## h6pd (GDH/6PGL endoplasmic bifunctional protein), Danio rerio [E7FGT2]

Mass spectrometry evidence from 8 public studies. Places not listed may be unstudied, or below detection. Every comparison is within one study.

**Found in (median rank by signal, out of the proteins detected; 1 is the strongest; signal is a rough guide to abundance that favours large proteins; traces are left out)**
liver — no. 550 of 3000 (2 studies, 400 to 700)
larval trunk — no. 1400 of 5700 (1 study)
gastrointestinal tract — no. 1100 of 1700 (1 study)
larva — no. 2400 of 6000 (1 study)
embryo — no. 3100 of 7700 (1 study)
sperm — no. 2500 of 4700 (1 study)
PAC2 cells — no. 4300 of 6400 (1 study)

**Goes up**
zebrafish PAC2 embryonic cell line cultured cells | day 14 (stationary phase) vs day 8 (exponential phase) | 1.9x (n=4)
zebrafish PAC2 embryonic cell line cultured cells | day 28 (late stationary phase) vs day 4 (early exponential phase) | 2.7x (n=3)
zebrafish PAC2 embryonic cell line cultured cells | day 18 (early stationary phase) vs day 7 (mid-exponential phase) | 2.5x (n=3)